## SPBC1E8.02 (Uncharacterized ubiquitin-like protein C1E8.02) in Schizosaccharomyces pombe

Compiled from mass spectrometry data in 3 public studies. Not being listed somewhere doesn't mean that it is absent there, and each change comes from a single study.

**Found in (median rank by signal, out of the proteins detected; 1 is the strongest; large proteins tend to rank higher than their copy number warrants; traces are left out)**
• cultured cells  no. 2300 of 3600 (1 study)

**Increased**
• Schizosaccharomyces pombe whole-cell lysates; phosphate-free medium for 4 h vs before starvation: 1.4×

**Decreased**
• fission yeast p41-nmt1:slp1 cells grown in EMM; thiamine (5 h, slp1 repression) vs 0 h: 1.7× (n=4)